PA 18:0_20:1

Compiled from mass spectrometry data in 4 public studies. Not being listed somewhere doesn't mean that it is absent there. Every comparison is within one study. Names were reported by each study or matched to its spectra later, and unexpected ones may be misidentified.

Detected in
cerebrum (Mus musculus); 2 studies
hippocampus (Homo sapiens); 1 study
liver (Mus musculus); 1 study
spinal cord (Mus musculus); 1 study

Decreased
cerebrum of adult CST fl/fl mice; sulfatide deficiency vs control: 2.1x (n=6)
cerebrum of adult CST fl/fl mice; sulfatide deficiency vs control, both Trem2 knockout: 2.4x (n=4)
spinal cord of adult CST fl/fl mice; sulfatide deficiency vs control: 1.6x (n=19)